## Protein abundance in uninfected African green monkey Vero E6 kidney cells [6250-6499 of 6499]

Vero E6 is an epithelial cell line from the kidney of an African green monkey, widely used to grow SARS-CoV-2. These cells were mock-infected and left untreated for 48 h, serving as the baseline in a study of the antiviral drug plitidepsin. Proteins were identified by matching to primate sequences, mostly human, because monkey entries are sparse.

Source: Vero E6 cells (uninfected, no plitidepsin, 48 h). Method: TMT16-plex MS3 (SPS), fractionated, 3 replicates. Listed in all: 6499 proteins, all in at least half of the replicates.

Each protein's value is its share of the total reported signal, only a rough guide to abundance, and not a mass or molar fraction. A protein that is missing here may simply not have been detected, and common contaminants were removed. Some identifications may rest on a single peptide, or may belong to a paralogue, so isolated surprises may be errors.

| Rank | Gene | Protein name | Matched species | Abundance (ppm) |
| --- | --- | --- | --- | --- |
| 6250 | ERAP2 | Endoplasmic reticulum aminopeptidase 2 | Pongo abelii | 2.5 |
| 6251 | ATXN7L3B | Ataxin-7-like protein 3B | Homo sapiens | 2.5 |
| 6252 | CELF1 | CUGBP Elav-like family member 1 | Pongo abelii | 2.4 |
| 6253 | GSE1 | Genetic suppressor element 1 | Homo sapiens | 2.4 |
| 6254 | RBL1 | Retinoblastoma-like protein 1 | Homo sapiens | 2.4 |
| 6255 | LETM2 | LETM1 domain-containing protein LETM2, mitochondrial | Homo sapiens | 2.4 |
| 6256 | CCDC18 | Coiled-coil domain-containing protein 18 | Homo sapiens | 2.4 |
| 6257 | ZNF579 | Zinc finger protein 579 | Homo sapiens | 2.4 |
| 6258 | DMD | Dystrophin | Homo sapiens | 2.4 |
| 6259 | INPP1 | Inositol polyphosphate 1-phosphatase | Homo sapiens | 2.4 |
| 6260 | ATG5 | Autophagy protein 5 | Homo sapiens | 2.4 |
| 6261 | ZNF664 | Zinc finger protein 664 | Homo sapiens | 2.4 |
| 6262 | R3HCC1L | Coiled-coil domain-containing protein R3HCC1L | Homo sapiens | 2.4 |
| 6263 | SRCIN1 | SRC kinase signaling inhibitor 1 | Homo sapiens | 2.4 |
| 6264 | IFI16 | Gamma-interferon-inducible protein 16 | Homo sapiens | 2.4 |
| 6265 | BBIP1 | BBSome-interacting protein 1 | Homo sapiens | 2.4 |
| 6266 | SLC12A1 | Solute carrier family 12 member 1 | Homo sapiens | 2.4 |
| 6267 | TRAF7 | E3 ubiquitin-protein ligase TRAF7 | Homo sapiens | 2.3 |
| 6268 | LXN | Latexin | Homo sapiens | 2.3 |
| 6269 | USF1 | Upstream stimulatory factor 1 | Homo sapiens | 2.3 |
| 6270 | RAP2C | Ras-related protein Rap-2c | Homo sapiens | 2.3 |
| 6271 | CDC37L1 | Hsp90 co-chaperone Cdc37-like 1 | Homo sapiens | 2.3 |
| 6272 | SYDE1 | Rho GTPase-activating protein SYDE1 | Homo sapiens | 2.3 |
| 6273 | SNX13 | Sorting nexin-13 | Homo sapiens | 2.3 |
| 6274 | NFIC | Nuclear factor 1 C-type | Homo sapiens | 2.3 |
| 6275 | CIC | Protein capicua homolog | Homo sapiens | 2.2 |
| 6276 | RNF220 | E3 ubiquitin-protein ligase RNF220 | Homo sapiens | 2.2 |
| 6277 | ZNF446 | Zinc finger protein 446 | Homo sapiens | 2.2 |
| 6278 | CYB5A | Cytochrome b5 | Homo sapiens | 2.2 |
| 6279 | ZNF771 | Zinc finger protein 771 | Homo sapiens | 2.2 |
| 6280 | AMMECR1L | AMMECR1-like protein | Homo sapiens | 2.2 |
| 6281 | PLK2 | Serine/threonine-protein kinase PLK2 | Homo sapiens | 2.2 |
| 6282 | DNAJC1 | DnaJ homolog subfamily C member 1 | Homo sapiens | 2.2 |
| 6283 | ZFP64 | Zinc finger protein 64 | Homo sapiens | 2.2 |
| 6284 | SLC25A25 | Mitochondrial adenyl nucleotide antiporter SLC25A25 | Homo sapiens | 2.2 |
| 6285 | AGPAT4 | 1-acyl-sn-glycerol-3-phosphate acyltransferase delta | Macaca fascicularis | 2.1 |
| 6286 | SPPL3 | Signal peptide peptidase-like 3 | Homo sapiens | 2.1 |
| 6287 | RHOF | Rho-related GTP-binding protein RhoF | Homo sapiens | 2.1 |
| 6288 | MEGF8 | Multiple epidermal growth factor-like domains protein 8 | Homo sapiens | 2.1 |
| 6289 | NFATC1 | Nuclear factor of activated T-cells, cytoplasmic 1 | Homo sapiens | 2.1 |
| 6290 | WDPCP | WD repeat-containing and planar cell polarity effector protein fritz homolog | Homo sapiens | 2.1 |
| 6291 | LTBP4 | Latent-transforming growth factor beta-binding protein 4 | Homo sapiens | 2.1 |
| 6292 | TOGARAM1 | TOG array regulator of axonemal microtubules protein 1 | Homo sapiens | 2.1 |
| 6293 | B4GALT3 | Beta-1,4-galactosyltransferase 3 | Pongo abelii | 2.1 |
| 6294 | TOPORS | E3 ubiquitin-protein ligase Topors | Homo sapiens | 2.1 |
| 6295 | MARK4 | MAP/microtubule affinity-regulating kinase 4 | Homo sapiens | 2.1 |
| 6296 | ASPM | Abnormal spindle-like microcephaly-associated protein homolog | Macaca mulatta | 2.1 |
| 6297 | SLF2 | SMC5-SMC6 complex localization factor protein 2 | Homo sapiens | 2.1 |
| 6298 | BICDL1 | BICD family-like cargo adapter 1 | Homo sapiens | 2 |
| 6299 | PHACTR2 | Phosphatase and actin regulator 2 | Homo sapiens | 2 |
| 6300 | BUB1 | Mitotic checkpoint serine/threonine-protein kinase BUB1 | Homo sapiens | 2 |
| 6301 | RWDD4 | RWD domain-containing protein 4 | Homo sapiens | 2 |
| 6302 | ZBTB2 | Zinc finger and BTB domain-containing protein 2 | Homo sapiens | 2 |
| 6303 | RNF13 | E3 ubiquitin-protein ligase RNF13 | Homo sapiens | 2 |
| 6304 | RNF181 | E3 ubiquitin-protein ligase RNF181 | Homo sapiens | 2 |
| 6305 | PDE4D | 3',5'-cyclic-AMP phosphodiesterase 4D | Homo sapiens | 2 |
| 6306 | SMAD5 | Mothers against decapentaplegic homolog 5 | Homo sapiens | 2 |
| 6307 | FIP1L1 | Pre-mRNA 3'-end-processing factor FIP1 | Homo sapiens | 2 |
| 6308 | ATAT1 | Alpha-tubulin N-acetyltransferase 1 | Homo sapiens | 2 |
| 6309 | ZNG1A/ZNG1B/ZNG1F/… | Zinc-regulated GTPase metalloprotein activator 1A | Homo sapiens | 2 |
| 6310 | TATDN2 | 3'-5' RNA nuclease TATDN2 | Homo sapiens | 2 |
| 6311 | MINDY2 | Ubiquitin carboxyl-terminal hydrolase MINDY-2 | Homo sapiens | 2 |
| 6312 | SEPTIN11 | Septin-11 | Homo sapiens | 2 |
| 6313 | TMEM51 | Transmembrane protein 51 | Homo sapiens | 2 |
| 6314 | GTPBP3 | 5-taurinomethyluridine-[tRNA] synthase subunit GTPB3, mitochondrial | Homo sapiens | 2 |
| 6315 | SPOCK3 | Testican-3 | Pongo abelii | 1.9 |
| 6316 | DNPEP | Aspartyl aminopeptidase | Pongo abelii | 1.9 |
| 6317 | MYSM1 | Deubiquitinase MYSM1 | Homo sapiens | 1.9 |
| 6318 | PFKFB4 | 6-phosphofructo-2-kinase/fructose-2,6-bisphosphatase 4 | Homo sapiens | 1.9 |
| 6319 | ERGIC2 | Endoplasmic reticulum-Golgi intermediate compartment protein 2 | Homo sapiens | 1.9 |
| 6320 | CIAO2B | Cytosolic iron-sulfur assembly component 2B | Homo sapiens | 1.9 |
| 6321 | TRAK1 | Trafficking kinesin-binding protein 1 | Homo sapiens | 1.9 |
| 6322 | FOXO3 | Forkhead box protein O3 | Homo sapiens | 1.9 |
| 6323 | MCM10 | Protein MCM10 homolog | Homo sapiens | 1.9 |
| 6324 | ATAD3B | ATPase family AAA domain-containing protein 3B | Homo sapiens | 1.9 |
| 6325 | CCT3 | T-complex protein 1 subunit gamma | Macaca fascicularis | 1.9 |
| 6326 | IFRD2 | Interferon-related developmental regulator 2 | Homo sapiens | 1.9 |
| 6327 | HSD17B12 | Very-long-chain 3-oxoacyl-CoA reductase | Homo sapiens | 1.9 |
| 6328 | C8orf33 | UPF0488 protein C8orf33 | Homo sapiens | 1.9 |
| 6329 | CDKN2AIPNL | CDKN2AIP N-terminal-like protein | Homo sapiens | 1.9 |
| 6330 | TPRKB | EKC/KEOPS complex subunit TPRKB | Homo sapiens | 1.9 |
| 6331 | TCAIM | T-cell activation inhibitor, mitochondrial | Homo sapiens | 1.9 |
| 6332 | NAV1 | Neuron navigator 1 | Homo sapiens | 1.9 |
| 6333 | PRNP | Major prion protein | Chlorocebus sabaeus | 1.9 |
| 6334 | SCD5 | Stearoyl-CoA desaturase 5 | Homo sapiens | 1.9 |
| 6335 | CHCHD7 | Coiled-coil-helix-coiled-coil-helix domain-containing protein 7 | Macaca fascicularis | 1.9 |
| 6336 | ABCB4 | Phosphatidylcholine translocator ABCB4 | Homo sapiens | 1.9 |
| 6337 | ARMCX2 | Armadillo repeat-containing X-linked protein 2 | Homo sapiens | 1.8 |
| 6338 | SAMD4A | Protein Smaug homolog 1 | Macaca fascicularis | 1.8 |
| 6339 | MTRF1 | Peptide chain release factor 1, mitochondrial | Homo sapiens | 1.8 |
| 6340 | TRIM44 | Tripartite motif-containing protein 44 | Homo sapiens | 1.8 |
| 6341 | TNKS2 | Poly [ADP-ribose] polymerase tankyrase-2 | Homo sapiens | 1.8 |
| 6342 | NQO2 | Ribosyldihydronicotinamide dehydrogenase [quinone] | Pongo abelii | 1.8 |
| 6343 | SHC3 | SHC-transforming protein 3 | Homo sapiens | 1.8 |
| 6344 | ZNF184 | Zinc finger protein 184 | Homo sapiens | 1.8 |
| 6345 | SUOX | Sulfite oxidase, mitochondrial | Homo sapiens | 1.8 |
| 6346 | DEAF1 | Deformed epidermal autoregulatory factor 1 homolog | Homo sapiens | 1.7 |
| 6347 | GAS1 | Growth arrest-specific protein 1 | Homo sapiens | 1.7 |
| 6348 | RTTN | Rotatin | Homo sapiens | 1.7 |
| 6349 | EOMES | Eomesodermin homolog | Homo sapiens | 1.7 |
| 6350 | NOB1 | RNA-binding protein NOB1 | Macaca fascicularis | 1.7 |
| 6351 | LIN9 | Protein lin-9 homolog | Homo sapiens | 1.7 |
| 6352 | IFIT5 | Interferon-induced protein with tetratricopeptide repeats 5 | Homo sapiens | 1.7 |
| 6353 | GLI3 | Transcriptional activator GLI3 | Homo sapiens | 1.7 |
| 6354 | LRRC58 | Leucine-rich repeat-containing protein 58 | Homo sapiens | 1.7 |
| 6355 | HDLBP | Vigilin | Pongo abelii | 1.7 |
| 6356 | INAVA | Innate immunity activator protein | Homo sapiens | 1.7 |
| 6357 | CSNK1D | Casein kinase I isoform delta | Homo sapiens | 1.7 |
| 6358 | TMEM38A | Trimeric intracellular cation channel type A | Homo sapiens | 1.7 |
| 6359 | RGL3 | Ral guanine nucleotide dissociation stimulator-like 3 | Homo sapiens | 1.7 |
| 6360 | CHST3 | Carbohydrate sulfotransferase 3 | Homo sapiens | 1.6 |
| 6361 | ST7 | Suppressor of tumorigenicity 7 protein | Chlorocebus sabaeus | 1.6 |
| 6362 | FAM204A | Protein FAM204A | Homo sapiens | 1.6 |
| 6363 | RLIM | E3 ubiquitin-protein ligase RLIM | Homo sapiens | 1.6 |
| 6364 | CALCOCO1 | Calcium-binding and coiled-coil domain-containing protein 1 | Homo sapiens | 1.6 |
| 6365 | ZFP37 | Zinc finger protein 37 homolog | Homo sapiens | 1.6 |
| 6366 | PLEKHA3 | Pleckstrin homology domain-containing family A member 3 | Homo sapiens | 1.6 |
| 6367 | PPP2CB | Serine/threonine-protein phosphatase 2A catalytic subunit beta isoform | Homo sapiens | 1.6 |
| 6368 | PRMT6 | Protein arginine N-methyltransferase 6 | Homo sapiens | 1.6 |
| 6369 | DTL | Denticleless protein homolog | Homo sapiens | 1.6 |
| 6370 | FBXO21 | F-box only protein 21 | Homo sapiens | 1.6 |
| 6371 | LMBRD2 | G-protein coupled receptor-associated protein LMBRD2 | Homo sapiens | 1.6 |
| 6372 | TPST1 | Protein-tyrosine sulfotransferase 1 | Homo sapiens | 1.6 |
| 6373 | LDLRAP1 | Low density lipoprotein receptor adapter protein 1 | Homo sapiens | 1.6 |
| 6374 | UMPS | Uridine 5'-monophosphate synthase | Homo sapiens | 1.6 |
| 6375 | DVL1 | Segment polarity protein dishevelled homolog DVL-1 | Homo sapiens | 1.6 |
| 6376 | TSPYL1 | Testis-specific Y-encoded-like protein 1 | Homo sapiens | 1.5 |
| 6377 | TXNDC11 | Thioredoxin domain-containing protein 11 | Homo sapiens | 1.5 |
| 6378 | SPAG5 | Sperm-associated antigen 5 | Homo sapiens | 1.5 |
| 6379 | FOXO1 | Forkhead box protein O1 | Homo sapiens | 1.5 |
| 6380 | FBRS | Probable fibrosin-1 | Homo sapiens | 1.5 |
| 6381 | LGALS9C/LGALS9B | Galectin-9C | Homo sapiens | 1.5 |
| 6382 | FAM219B | Protein FAM219B | Homo sapiens | 1.5 |
| 6383 | CARD6 | Caspase recruitment domain-containing protein 6 | Homo sapiens | 1.5 |
| 6384 | PLA2G6 | 85/88 kDa calcium-independent phospholipase A2 | Homo sapiens | 1.5 |
| 6385 | METTL5 | rRNA N(6)-adenosine-methyltransferase METTL5 | Homo sapiens | 1.5 |
| 6386 | ZNF614 | Zinc finger protein 614 | Homo sapiens | 1.5 |
| 6387 | DTX2 | Probable E3 ubiquitin-protein ligase DTX2 | Homo sapiens | 1.5 |
| 6388 | BSN | Protein bassoon | Homo sapiens | 1.5 |
| 6389 | GON4L | GON-4-like protein | Homo sapiens | 1.5 |
| 6390 | PPP4R4 | Serine/threonine-protein phosphatase 4 regulatory subunit 4 | Homo sapiens | 1.5 |
| 6391 | PPP1CC | Serine/threonine-protein phosphatase PP1-gamma catalytic subunit | Homo sapiens | 1.5 |
| 6392 | MED6 | Mediator of RNA polymerase II transcription subunit 6 | Homo sapiens | 1.4 |
| 6393 | C1GALT1C1L | C1GALT1-specific chaperone 1-like protein | Homo sapiens | 1.4 |
| 6394 | TTC21A | Tetratricopeptide repeat protein 21A | Homo sapiens | 1.4 |
| 6395 | INTS3 | Integrator complex subunit 3 | Pongo abelii | 1.4 |
| 6396 | FOSL1 | Fos-related antigen 1 | Homo sapiens | 1.4 |
| 6397 | ARAP2 | Arf-GAP with Rho-GAP domain, ANK repeat and PH domain-containing protein 2 | Homo sapiens | 1.4 |
| 6398 | GOSR1 | Golgi SNAP receptor complex member 1 | Homo sapiens | 1.4 |
| 6399 | KLHL29 | Kelch-like protein 29 | Homo sapiens | 1.4 |
| 6400 | TMEM185B | Transmembrane protein 185B | Homo sapiens | 1.4 |
| 6401 | PXN | Paxillin | Homo sapiens | 1.4 |
| 6402 | MAP3K3 | Mitogen-activated protein kinase kinase kinase 3 | Homo sapiens | 1.4 |
| 6403 | RAB3C | Ras-related protein Rab-3C | Homo sapiens | 1.4 |
| 6404 | RUSC1 | AP-4 complex accessory subunit RUSC1 | Homo sapiens | 1.4 |
| 6405 | LZTS3 | Leucine zipper putative tumor suppressor 3 | Homo sapiens | 1.4 |
| 6406 | FAM210B | Protein FAM210B, mitochondrial | Homo sapiens | 1.4 |
| 6407 | NDEL1 | Nuclear distribution protein nudE-like 1 | Homo sapiens | 1.4 |
| 6408 | RIMS2 | Regulating synaptic membrane exocytosis protein 2 | Homo sapiens | 1.4 |
| 6409 | WASHC5 | WASH complex subunit 5 | Homo sapiens | 1.3 |
| 6410 | GRPEL2 | GrpE protein homolog 2, mitochondrial | Homo sapiens | 1.3 |
| 6411 | NR3C1 | Glucocorticoid receptor | Homo sapiens | 1.3 |
| 6412 | ALG6 | Dolichyl pyrophosphate Man9GlcNAc2 alpha-1,3-glucosyltransferase | Homo sapiens | 1.3 |
| 6413 | LRRC15 | Leucine-rich repeat-containing protein 15 | Homo sapiens | 1.3 |
| 6414 | NCKAP5 | Nck-associated protein 5 | Homo sapiens | 1.3 |
| 6415 | SIGIRR | Single Ig IL-1-related receptor | Homo sapiens | 1.3 |
| 6416 | SYNGR2 | Synaptogyrin-2 | Homo sapiens | 1.3 |
| 6417 | SSH1 | Protein phosphatase Slingshot homolog 1 | Homo sapiens | 1.3 |
| 6418 | PRKCE | Protein kinase C epsilon type | Homo sapiens | 1.3 |
| 6419 | SPDL1 | Protein Spindly | Macaca fascicularis | 1.3 |
| 6420 | ARB2A | Cotranscriptional regulator ARB2A | Homo sapiens | 1.3 |
| 6421 | C9orf40 | Uncharacterized protein C9orf40 | Homo sapiens | 1.3 |
| 6422 | IRS1 | Insulin receptor substrate 1 | Chlorocebus sabaeus | 1.3 |
| 6423 | TMCO6 | Transmembrane and coiled-coil domain-containing protein 6 | Homo sapiens | 1.2 |
| 6424 | TGFB2 | Transforming growth factor beta-2 proprotein | Chlorocebus sabaeus | 1.2 |
| 6425 | FLVCR1 | Choline/ethanolamine transporter FLVCR1 | Homo sapiens | 1.2 |
| 6426 | UNKL | Putative E3 ubiquitin-protein ligase UNKL | Homo sapiens | 1.2 |
| 6427 | CEP20 | Centrosomal protein 20 | Homo sapiens | 1.2 |
| 6428 | SLC39A1 | Zinc transporter ZIP1 | Homo sapiens | 1.2 |
| 6429 | KLHDC10 | Kelch domain-containing protein 10 | Homo sapiens | 1.2 |
| 6430 | CLOCK | Circadian locomoter output cycles protein kaput | Homo sapiens | 1.2 |
| 6431 | VANGL1 | Vang-like protein 1 | Homo sapiens | 1.2 |
| 6432 | SKA1 | SKA complex subunit 1 | Homo sapiens | 1.2 |
| 6433 | MAST1 | Microtubule-associated serine/threonine-protein kinase 1 | Homo sapiens | 1.2 |
| 6434 | STX1A | Syntaxin-1A | Pongo abelii | 1.1 |
| 6435 | INVS | Inversin | Homo sapiens | 1.1 |
| 6436 | PEX26 | Peroxisome assembly protein 26 | Macaca fascicularis | 1.1 |
| 6437 | TMEM109 | Voltage-gated monoatomic cation channel TMEM109 | Homo sapiens | 1.1 |
| 6438 | LRRC45 | Leucine-rich repeat-containing protein 45 | Homo sapiens | 1.1 |
| 6439 | IRF2BPL | Probable E3 ubiquitin-protein ligase IRF2BPL | Homo sapiens | 1.1 |
| 6440 | PIP5K1C | Phosphatidylinositol 4-phosphate 5-kinase type-1 gamma | Homo sapiens | 1.1 |
| 6441 | ZBTB4 | Zinc finger and BTB domain-containing protein 4 | Homo sapiens | 1.1 |
| 6442 | LCORL | Ligand-dependent nuclear receptor corepressor-like protein | Homo sapiens | 1.1 |
| 6443 | CASZ1 | Zinc finger protein castor homolog 1 | Homo sapiens | 1.1 |
| 6444 | MTERF1 | Transcription termination factor 1, mitochondrial | Homo sapiens | 1.1 |
| 6445 | ACBD5 | Acyl-CoA-binding domain-containing protein 5 | Pongo abelii | 1.1 |
| 6446 | TSPAN2 | Tetraspanin-2 | Homo sapiens | 1.1 |
| 6447 | BRCA2 | Breast cancer type 2 susceptibility protein | Homo sapiens | 1 |
| 6448 | KLHDC2 | Kelch domain-containing protein 2 | Homo sapiens | 1 |
| 6449 | SHTN1 | Shootin-1 | Pongo abelii | 1 |
| 6450 | GTF2E1 | General transcription factor IIE subunit 1 | Homo sapiens | 1 |
| 6451 | SLC39A11 | Zinc transporter ZIP11 | Homo sapiens | 1 |
| 6452 | DPF3 | Zinc finger protein DPF3 | Homo sapiens | 0.95 |
| 6453 | ZMAT3 | Zinc finger matrin-type protein 3 | Homo sapiens | 0.95 |
| 6454 | RFX7 | DNA-binding protein RFX7 | Homo sapiens | 0.94 |
| 6455 | UQCRH/UQCRHL | Cytochrome b-c1 complex subunit 6, mitochondrial | Homo sapiens | 0.94 |
| 6456 | JAK3 | Tyrosine-protein kinase JAK3 | Homo sapiens | 0.93 |
| 6457 | F2RL1 | Proteinase-activated receptor 2 | Homo sapiens | 0.93 |
| 6458 | TYW5 | tRNA wybutosine-synthesizing protein 5 | Homo sapiens | 0.9 |
| 6459 | KMT5B | Histone-lysine N-methyltransferase KMT5B | Homo sapiens | 0.88 |
| 6460 | RMND5B | E3 ubiquitin-protein transferase RMND5B | Homo sapiens | 0.88 |
| 6461 | TMEM143 | Transmembrane protein 143 | Homo sapiens | 0.88 |
| 6462 | NHEJ1 | Non-homologous end-joining factor 1 | Homo sapiens | 0.85 |
| 6463 | BNIP3 | BCL2/adenovirus E1B 19 kDa protein-interacting protein 3 | Homo sapiens | 0.84 |
| 6464 | ZNHIT1 | Zinc finger HIT domain-containing protein 1 | Homo sapiens | 0.84 |
| 6465 | MIB2 | E3 ubiquitin-protein ligase MIB2 | Homo sapiens | 0.83 |
| 6466 | NANOS1 | Nanos homolog 1 | Homo sapiens | 0.82 |
| 6467 | MAD2L1BP | MAD2L1-binding protein | Homo sapiens | 0.78 |
| 6468 | TRMT61B | tRNA (adenine(58)-N(1))-methyltransferase, mitochondrial | Homo sapiens | 0.76 |
| 6469 | PTPRE | Receptor-type tyrosine-protein phosphatase epsilon | Homo sapiens | 0.75 |
| 6470 | RBM12 | RNA-binding protein 12 | Macaca mulatta | 0.75 |
| 6471 | WNK2 | Serine/threonine-protein kinase WNK2 | Homo sapiens | 0.75 |
| 6472 | MED13L | Mediator of RNA polymerase II transcription subunit 13-like | Homo sapiens | 0.74 |
| 6473 | PSEN2 | Presenilin-2 | Homo sapiens | 0.72 |
| 6474 | TMEM50A | Transmembrane protein 50A | Homo sapiens | 0.67 |
| 6475 | ANKRD26 | Ankyrin repeat domain-containing protein 26 | Homo sapiens | 0.67 |
| 6476 | ZDHHC18 | Palmitoyltransferase ZDHHC18 | Homo sapiens | 0.62 |
| 6477 | ACVR2A | Activin receptor type-2A | Homo sapiens | 0.61 |
| 6478 | NRG1 | Pro-neuregulin-1, membrane-bound isoform | Homo sapiens | 0.6 |
| 6479 | LGALS9 | Galectin-9 | Homo sapiens | 0.6 |
| 6480 | ACAP3 | Arf-GAP with coiled-coil, ANK repeat and PH domain-containing protein 3 | Homo sapiens | 0.58 |
| 6481 | UBN1 | Ubinuclein-1 | Homo sapiens | 0.57 |
| 6482 | TK2 | Thymidine kinase 2, mitochondrial | Macaca fascicularis | 0.57 |
| 6483 | ZC3H12C | Probable ribonuclease ZC3H12C | Homo sapiens | 0.56 |
| 6484 | KATNA1 | Katanin p60 ATPase-containing subunit A1 | Homo sapiens | 0.54 |
| 6485 | PKN3 | Serine/threonine-protein kinase N3 | Homo sapiens | 0.53 |
| 6486 | ZCWPW1 | Zinc finger CW-type PWWP domain protein 1 | Homo sapiens | 0.53 |
| 6487 | CCDC117 | Coiled-coil domain-containing protein 117 | Homo sapiens | 0.51 |
| 6488 | TRIM37 | E3 ubiquitin-protein ligase TRIM37 | Homo sapiens | 0.51 |
| 6489 | TMEM245 | Transmembrane protein 245 | Homo sapiens | 0.5 |
| 6490 | MSL3 | MSL complex subunit 3 | Homo sapiens | 0.49 |
| 6491 | RALGPS1 | Ras-specific guanine nucleotide-releasing factor RalGPS1 | Homo sapiens | 0.49 |
| 6492 | CLN6 | Ceroid-lipofuscinosis neuronal protein 6 | Homo sapiens | 0.43 |
| 6493 | GAB2 | GRB2-associated-binding protein 2 | Homo sapiens | 0.42 |
| 6494 | UXT | Protein UXT | Homo sapiens | 0.42 |
| 6495 | CASP8AP2 | CASP8-associated protein 2 | Homo sapiens | 0.34 |
| 6496 | ANKRD27 | Ankyrin repeat domain-containing protein 27 | Homo sapiens | 0.25 |
| 6497 | NOP56 | Nucleolar protein 56 | Homo sapiens | 0.21 |
| 6498 | UBXN8 | UBX domain-containing protein 8 | Homo sapiens | 0.2 |
| 6499 | TBC1D16 | TBC1 domain family member 16 | Homo sapiens | 0.2 |